**SAFB (Scaffold attachment factor B), Sus scrofa**

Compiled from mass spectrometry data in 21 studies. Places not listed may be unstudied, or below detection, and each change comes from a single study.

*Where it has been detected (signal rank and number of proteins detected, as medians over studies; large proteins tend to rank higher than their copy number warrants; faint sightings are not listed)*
• endometrium: no. 200 of 5100 (1 study)
• peripheral blood mononuclear cells: no. 540 of 2800 (1 study)
• anterior pituitary cells: no. 910 of 6400 (1 study)
• pancreatic ductal organoids: no. 1300 of 8300 (1 study)
• airway leukocytes: no. 720 of 2400 (1 study)
• lung: no. 960 of 4200 (2 studies, 770 to 1200)
• ileum: no. 910 of 3300 (1 study)
• granulosa cells: no. 1100 of 3700 (2 studies, 360 to 1800)
• pancreas: no. 1400 of 6500 (2 studies, 1200 to 1600)
• jejunum: no. 1100 of 3500 (1 study)
• lung: no. 1300 of 4600 (1 study)
• liver: no. 1500 of 5600 (1 study)
• IPEC-J2 cells (Sus scrofa with Salmonella enterica): no. 920 of 2100 (1 study)
• lung lower lobe: no. 1300 of 3200 (1 study)
• cecum: no. 1400 of 3500 (1 study)
• IPEC-J2 cells: no. 1100 of 2000 (1 study)
• lung upper lobe: no. 1300 of 2900 (1 study)
• left atrium: no. 1900 of 5200 (1 study)
• skeletal muscle: no. 1500 of 3000 (1 study)
• kidney: no. 1600 of 3300 (1 study)
• right atrium: no. 2000 of 5200 (1 study)
• right ventricle: no. 2000 of 5000 (1 study)
• left ventricle: no. 2100 of 5000 (1 study)
• heart: no. 1600 of 2400 (1 study)
• distal colon: no. 2100 of 3200 (1 study)
• duodenum: no. 2300 of 3500 (1 study)
• longissimus dorsi muscle: no. 3000 of 5100 (1 study)
• caudate nucleus: no. 3500 of 5100 (1 study)

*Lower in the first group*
• longissimus dorsi muscle of large-body Lijiang pigs | 6 months vs 0 months old, large-body Lijiang pigs | 3.2x (n=3)